Title: rnps1 RNA-binding protein with serine-rich domain 1 in Danio rerio

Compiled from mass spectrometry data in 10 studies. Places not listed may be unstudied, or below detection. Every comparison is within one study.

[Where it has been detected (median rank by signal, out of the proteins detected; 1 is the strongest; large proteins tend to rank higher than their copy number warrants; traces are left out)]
* retina [#390 of 1300 (1 study)]
* brain [#420 of 800 (1 study)]
* endothelial cells [#760 of 2000 (1 study)]
* embryo [#1600 of 7700 (1 study)]
* larval trunk [#1500 of 5700 (1 study)]
* liver [#1500 of 5200 (1 study)]
* PAC2 cells [#2100 of 6400 (1 study)]
* larva [#2300 of 6000 (1 study)]
* sperm [#3200 of 4700 (1 study)]
* atrium [#3600 of 5300 (1 study)]